ENSRNOG00000062915 Ig-like domain-containing protein in Rattus norvegicus

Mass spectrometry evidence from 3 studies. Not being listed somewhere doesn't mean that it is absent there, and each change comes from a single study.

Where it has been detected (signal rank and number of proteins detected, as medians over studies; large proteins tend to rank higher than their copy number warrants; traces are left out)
- intestinal fluid; #130 of 480 (1 study)
- cerebrospinal fluid; #220 of 480 (1 study)
- spinal cord; #3100 of 7100 (1 study)